Title: CHLRE_03g181300v5, 3-phosphoshikimate 1-carboxyvinyltransferase, Chlamydomonas reinhardtii

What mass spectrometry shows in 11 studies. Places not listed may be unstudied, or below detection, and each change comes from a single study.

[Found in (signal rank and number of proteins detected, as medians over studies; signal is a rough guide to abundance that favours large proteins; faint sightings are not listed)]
• cultured cells: #620 of 2600 (11 studies, middle half 560 to 780)

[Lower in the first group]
• Chlamydomonas reinhardtii CC-4349 cells grown photoautotrophically; very low CO2 (24 h) vs high CO2, in wild type: 2.1-fold (n=6)
• Chlamydomonas reinhardtii CC-4349 cells grown photoautotrophically; very low CO2 (24 h) vs high CO2, in CP12 deletion mutant: 1.9-fold (n=6)